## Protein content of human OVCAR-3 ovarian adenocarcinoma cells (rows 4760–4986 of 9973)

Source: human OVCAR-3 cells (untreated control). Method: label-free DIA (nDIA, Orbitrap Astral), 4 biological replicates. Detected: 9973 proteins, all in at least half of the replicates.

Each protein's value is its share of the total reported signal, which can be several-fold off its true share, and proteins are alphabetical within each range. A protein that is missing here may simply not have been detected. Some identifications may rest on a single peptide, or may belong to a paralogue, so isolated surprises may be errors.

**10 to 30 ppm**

| gene | protein |
| --- | --- |
| ABT1 | Activator of basal transcription 1 |
| ACAD11 | Acyl-CoA dehydrogenase family member 11 |
| AFF4 | AF4/FMR2 family member 4 |
| AGA | N(4)-(beta-N-acetylglucosaminyl)-L-asparaginase |
| AHDC1 | Transcription factor Gibbin |
| AKTIP | AKT-interacting protein |
| ANAPC5 | Anaphase-promoting complex subunit 5 |
| APH1A | Gamma-secretase subunit APH-1A |
| ARHGAP12 | Rho GTPase-activating protein 12 |
| ARID1B | AT-rich interactive domain-containing protein 1B |
| ASF1A | Histone chaperone ASF1A |
| AVEN | Cell death regulator Aven |
| BLTP2 | Bridge-like lipid transfer protein family member 2 |
| BST2 | Bone marrow stromal antigen 2 |
| BUB1B | Mitotic checkpoint serine/threonine-protein kinase BUB1 beta |
| BUD31 | Protein BUD31 homolog |
| C19orf47 | Uncharacterized protein C19orf47 |
| C2orf49 | Ashwin |
| C3orf38 | Uncharacterized protein C3orf38 |
| CADM1 | Cell adhesion molecule 1 |
| CAMSAP1 | Calmodulin-regulated spectrin-associated protein 1 |
| CCDC71L | Coiled-coil domain-containing protein 71L |
| CCN2 | CCN family member 2 |
| CCNA2 | Cyclin-A2 |
| CCNT1 | Cyclin-T1 |
| CD74 | HLA class II histocompatibility antigen gamma chain |
| CD81 | CD81 antigen |
| CDC42SE2 | CDC42 small effector protein 2 |
| CDH2 | Cadherin-2 |
| CDYL2 | Chromodomain Y-like protein 2 |
| CETN2 | Centrin-2 |
| CHAF1A | Chromatin assembly factor 1 subunit A |
| CHURC1 | Protein Churchill |
| COG3 | Conserved oligomeric Golgi complex subunit 3 |
| COL4A2 | Collagen alpha-2(IV) chain |
| CRABP1 | Cellular retinoic acid-binding protein 1 |
| CREG1 | Protein CREG1 |
| CYBA | Cytochrome b-245 light chain |
| DDX28 | Probable ATP-dependent RNA helicase DDX28 |
| DDX60 | Probable ATP-dependent RNA helicase DDX60 |
| DLGAP4 | Disks large-associated protein 4 |
| DMXL1 | DmX-like protein 1 |
| DSCC1 | Sister chromatid cohesion protein DCC1 |
| DUS3L | tRNA-dihydrouridine(47) synthase [NAD(P)(+)]-like |
| EEF1AKMT2 | EEF1A lysine methyltransferase 2 |
| EFR3A | Protein EFR3 homolog A |
| EHMT2 | Histone-lysine N-methyltransferase EHMT2 |
| EML2 | Echinoderm microtubule-associated protein-like 2 |
| EP400 | E1A-binding protein p400 |
| FADS1 | Acyl-CoA (8-3)-desaturase |
| FAM171A2 | Protein FAM171A2 |
| FARS2 | Phenylalanine--tRNA ligase, mitochondrial |
| FAT1 | Protocadherin Fat 1 |
| FBXL12 | F-box/LRR-repeat protein 12 |
| FBXO38 | F-box only protein 38 |
| FEZ2 | Fasciculation and elongation protein zeta-2 |
| FGD4 | FYVE, RhoGEF and PH domain-containing protein 4 |
| FPGS | Folylpolyglutamate synthase, mitochondrial |
| FTL | Ferritin light chain |
| FUCA2 | Plasma alpha-L-fucosidase |
| GALC | Galactocerebrosidase |
| GATC | Glutamyl-tRNA(Gln) amidotransferase subunit C, mitochondrial |
| GGA3 | ADP-ribosylation factor-binding protein GGA3 |
| GGT5 | Glutathione hydrolase 5 proenzyme |
| GINS1 | DNA replication complex GINS protein PSF1 |
| GMEB2 | Glucocorticoid modulatory element-binding protein 2 |
| GSTT1 | Glutathione S-transferase theta-1 |
| GSTT2 | Glutathione S-transferase theta-2 |
| GTPBP8 | GTP-binding protein 8 |
| H3-3A | Histone H3.3 |
| HDAC3 | Histone deacetylase 3 |
| HEMK2 | Methyltransferase HEMK2 |
| HOMER1 | Homer protein homolog 1 |
| HSD17B7 | 3-keto-steroid reductase/17-beta-hydroxysteroid dehydrogenase 7 |
| IAH1 | Isoamyl acetate-hydrolyzing esterase 1 homolog |
| IFRD2 | Interferon-related developmental regulator 2 |
| IKBKB | Inhibitor of nuclear factor kappa-B kinase subunit beta |
| INTS14 | Integrator complex subunit 14 |
| IRS2 | Insulin receptor substrate 2 |
| ISCA1 | Iron-sulfur cluster assembly 1 homolog, mitochondrial |
| JAML | Junctional adhesion molecule-like |
| KDSR | 3-ketodihydrosphingosine reductase |
| KIF1A | Kinesin-like protein KIF1A |
| KIRREL1 | Kin of IRRE-like protein 1 |
| KLHL9 | Kelch-like protein 9 |
| KRT17 | Keratin, type I cytoskeletal 17 |
| LAGE3 | EKC/KEOPS complex subunit LAGE3 |
| LAMA3 | Laminin subunit alpha-3 |
| LIPA | Lysosomal acid lipase/cholesteryl ester hydrolase |
| LPCAT4 | Lysophospholipid acyltransferase LPCAT4 |
| LYN | Tyrosine-protein kinase Lyn |
| MACC1 | Metastasis-associated in colon cancer protein 1 |
| MAP4K5 | Mitogen-activated protein kinase kinase kinase kinase 5 |
| MARS2 | Methionine--tRNA ligase, mitochondrial |
| MAU2 | MAU2 chromatid cohesion factor homolog |
| MECR | Enoyl-[acyl-carrier-protein] reductase, mitochondrial |
| MED14 | Mediator of RNA polymerase II transcription subunit 14 |
| MED27 | Mediator of RNA polymerase II transcription subunit 27 |
| METTL14 | N(6)-adenosine-methyltransferase non-catalytic subunit METTL14 |
| METTL2B | tRNA N(3)-cytidine methyltransferase METTL2B |
| MFSD5 | Molybdate-anion transporter |
| MGA | MAX gene-associated protein |
| MIER1 | Mesoderm induction early response protein 1 |
| MLYCD | Malonyl-CoA decarboxylase, mitochondrial |
| MPC2 | Mitochondrial pyruvate carrier 2 |
| MPDZ | Multiple PDZ domain protein |
| MRPS18C | Small ribosomal subunit protein bS18m |
| MSTO1 | Protein misato homolog 1 |
| MTCL2 | Microtubule cross-linking factor 2 |
| MTFP1 | Mitochondrial fission process protein 1 |
| MTMR2 | Phosphatidylinositol-3,5-bisphosphate 3-phosphatase MTMR2 |
| NBEAL1 | Neurobeachin-like protein 1 |
| NCBP3 | Nuclear cap-binding protein subunit 3 |
| NCCRP1 | F-box only protein 50 |
| NGLY1 | Peptide-N(4)-(N-acetyl-beta-glucosaminyl)asparagine amidase |
| NISCH | Nischarin |
| NPR2 | Atrial natriuretic peptide receptor 2 |
| NRCAM | Neuronal cell adhesion molecule |
| NUDCD3 | NudC domain-containing protein 3 |
| NUDT16L1 | Tudor-interacting repair regulator protein |
| NUMBL | Numb-like protein |
| NUP42 | Nucleoporin NUP42 |
| OGFOD3 | 2-oxoglutarate and iron-dependent oxygenase domain-containing protein 3 |
| OLFM2 | Noelin-2 |
| OXSM | 3-oxoacyl-[acyl-carrier-protein] synthase, mitochondrial |
| P3H4 | Endoplasmic reticulum protein SC65 |
| PAIP2 | Polyadenylate-binding protein-interacting protein 2 |
| PAIP2B | Polyadenylate-binding protein-interacting protein 2B |
| PAPSS2 | Bifunctional 3'-phosphoadenosine 5'-phosphosulfate synthase 2 |
| PARP2 | Poly [ADP-ribose] polymerase 2 |
| PARS2 | Probable proline--tRNA ligase, mitochondrial |
| PARVB | Beta-parvin |
| PDZD8 | PDZ domain-containing protein 8 |
| PEX3 | Peroxisomal biogenesis factor 3 |
| PHKB | Phosphorylase b kinase regulatory subunit beta |
| PHLDA2 | Pleckstrin homology-like domain family A member 2 |
| PIKFYVE | 1-phosphatidylinositol 3-phosphate 5-kinase |
| POLE | DNA polymerase epsilon catalytic subunit A |
| POLR3D | DNA-directed RNA polymerase III subunit RPC4 |
| POM121C | Nuclear envelope pore membrane protein POM 121C |
| PPOX | Protoporphyrinogen oxidase |
| PRDM10 | PR domain zinc finger protein 10 |
| PRKCA | Protein kinase C alpha type |
| QSOX2 | Sulfhydryl oxidase 2 |
| RAB40C | Ras-related protein Rab-40C |
| RABGEF1 | Rab5 GDP/GTP exchange factor |
| RAC3 | Ras-related C3 botulinum toxin substrate 3 |
| RANBP9 | Ran-binding protein 9 |
| RBIS | Ribosomal biogenesis factor |
| RIPK2 | Receptor-interacting serine/threonine-protein kinase 2 |
| RNF123 | E3 ubiquitin-protein ligase RNF123 |
| RPP25L | Ribonuclease P protein subunit p25-like protein |
| RPS6KA4 | Ribosomal protein S6 kinase alpha-4 |
| RSL24D1 | Probable ribosome biogenesis protein RLP24 |
| SCRN2 | Secernin-2 |
| SETD2 | Histone-lysine N-methyltransferase SETD2 |
| SETDB1 | Histone-lysine N-methyltransferase SETDB1 |
| SIRT2 | NAD-dependent protein deacetylase sirtuin-2 |
| SIRT5 | NAD-dependent protein deacylase sirtuin-5, mitochondrial |
| SLC12A7 | Solute carrier family 12 member 7 |
| SLC16A7 | Monocarboxylate transporter 2 |
| SLC25A36 | Solute carrier family 25 member 36 |
| SLC27A1 | Long-chain fatty acid transport protein 1 |
| SLC27A5 | Long-chain fatty acid transport protein 5 |
| SLC38A2 | Sodium-coupled neutral amino acid symporter 2 |
| SLC4A2 | Anion exchange protein 2 |
| SLC52A2 | Solute carrier family 52, riboflavin transporter, member 2 |
| SLC7A8 | Large neutral amino acids transporter small subunit 2 |
| SLF1 | SMC5-SMC6 complex localization factor protein 1 |
| SMARCAD1 | SWI/SNF-related matrix-associated actin-dependent regulator of chromatin subfamily A containing DEAD/H box 1 |
| SMCR8 | Guanine nucleotide exchange protein SMCR8 |
| SP3 | Transcription factor Sp3 |
| SPAST | Spastin |
| SSNA1 | Microtubule nucleation factor SSNA1 |
| SSU72 | RNA polymerase II subunit A C-terminal domain phosphatase SSU72 |
| STING1 | Stimulator of interferon genes protein |
| SULT1A1 | Sulfotransferase 1A1 |
| SUMF1 | Formylglycine-generating enzyme |
| SYNGR1 | Synaptogyrin-1 |
| SYNRG | Synergin gamma |
| TAF1L | Transcription initiation factor TFIID subunit 1-like |
| TBC1D10B | TBC1 domain family member 10B |
| TBC1D22A | TBC1 domain family member 22A |
| TCEAL3 | Transcription elongation factor A protein-like 3 |
| TDRD15 | Tudor domain-containing protein 15 |
| TEX261 | Protein TEX261 |
| TMC4 | Voltage-gated chloride channel TMC4 |
| TMC6 | Transmembrane channel-like protein 6 |
| TMEM132A | Transmembrane protein 132A |
| TMEM209 | Transmembrane protein 209 |
| TMT1B | Thiol S-methyltransferase TMT1B |
| TNIP1 | TNFAIP3-interacting protein 1 |
| TOR3A | Torsin-3A |
| TPBG | Trophoblast glycoprotein |
| TRABD | TraB domain-containing protein |
| TRAFD1 | TRAF-type zinc finger domain-containing protein 1 |
| TRAPPC13 | Trafficking protein particle complex subunit 13 |
| TRIM24 | Transcription intermediary factor 1-alpha |
| TRIM26 | Tripartite motif-containing protein 26 |
| TRIM4 | E3 ubiquitin-protein ligase TRIM4 |
| TSC22D4 | TSC22 domain family protein 4 |
| TTF2 | Transcription termination factor 2 |
| TUSC2 | Tumor suppressor candidate 2 |
| TUT7 | Terminal uridylyltransferase 7 |
| UBAC2 | Ubiquitin-associated domain-containing protein 2 |
| UBE2D1 | Ubiquitin-conjugating enzyme E2 D1 |
| UBE2E2 | Ubiquitin-conjugating enzyme E2 E2 |
| UBE2J1 | Ubiquitin-conjugating enzyme E2 J1 |
| UEVLD | Ubiquitin-conjugating enzyme E2 variant 3 |
| UGCG | Ceramide glucosyltransferase |
| UGT8 | 2-hydroxyacylsphingosine 1-beta-galactosyltransferase |
| UPK3BL1/UPK3BL2 | Uroplakin-3b-like protein 1 |
| VPS26C | Vacuolar protein sorting-associated protein 26C |
| VPS33B | Vacuolar protein sorting-associated protein 33B |
| VPS39 | Vam6/Vps39-like protein |
| WDR35 | WD repeat-containing protein 35 |
| WDR45B | WD repeat domain phosphoinositide-interacting protein 3 |
| WWTR1 | WW domain-containing transcription regulator protein 1 |
| XPO6 | Exportin-6 |
| XRCC4 | DNA repair protein XRCC4 |
| ZC3H18 | Zinc finger CCCH domain-containing protein 18 |
| ZC3HC1 | Zinc finger C3HC-type protein 1 |
| ZMYND8 | MYND-type zinc finger-containing chromatin reader ZMYND8 |
| ZNF346 | Zinc finger protein 346 |
| ZNFX1 | NFX1-type zinc finger-containing protein 1 |
| ZNHIT2 | Zinc finger HIT domain-containing protein 2 |
| ZNHIT6 | Box C/D snoRNA protein 1 |